== ymzB Uncharacterized protein YmzB in Bacillus subtilis ==

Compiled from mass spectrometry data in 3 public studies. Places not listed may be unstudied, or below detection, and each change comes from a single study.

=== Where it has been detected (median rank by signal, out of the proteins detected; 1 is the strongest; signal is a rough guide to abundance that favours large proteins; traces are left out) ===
* spores and germinating cells — #79 of 1500 (1 study)
* spores — #85 of 1300 (1 study)

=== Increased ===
* 3% ethanol (60 min) vs untreated, in rsbRA/rsbS stop-codon strain, in Bacillus subtilis PY79 cells with stop codons in rsbRA and rsbS and deletion of other stressosome components: quantified only in Stop ethanol (n=3)

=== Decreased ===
* moderate high-pressure superdormant spores vs initial dormant spores, in spores of Bacillus subtilis strain PS533: 1.8× (n=4)